# Mus musculus Lysmd3 LysM and putative peptidoglycan-binding domain-containing protein 3 [Q99LE3]

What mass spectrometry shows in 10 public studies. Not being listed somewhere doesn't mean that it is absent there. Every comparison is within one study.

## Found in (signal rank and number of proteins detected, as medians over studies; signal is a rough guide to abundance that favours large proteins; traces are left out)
fetal liver HSPCs: rank 1400 of 3800 (1 study)
liver: rank 3900 of 7200 (3 studies, 3500 to 4900)
MIN6 cells: rank 5600 of 8300 (1 study)
pancreas: rank 5500 of 7900 (1 study)

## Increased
Myc knockout vs control — splenic follicular B cells from mice, sorted and activated in culture with anti-IgM and IL-4 for 24 h — 2.2x (n=3)

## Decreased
LPS and IL-4 (24 h) vs naive — CD19+ B cells sorted from lymph nodes of adult C57BL/6 mice — 3.9x (n=3)
CD3/CD28 stimulation for 48 h vs not stimulated, Foxk1 knockout — CD8+ T cells from wild-type mice — 2.8x (n=4)
day 3 vs day 0 of reprogramming, CYLD-deficient — mouse embryonic fibroblasts and early iPSC colonies during reprogramming with Yamanaka factors — quantified only in KO day 0 (n=3)

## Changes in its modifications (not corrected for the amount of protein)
S55 phosphorylation (Q99LE3): 450 mOsm/l medium vs 350 mOsm/l control, both at 37 °C — quiescent primary lung fibroblasts from mice, grown to confluence in culture — 1.6x higher (n=2)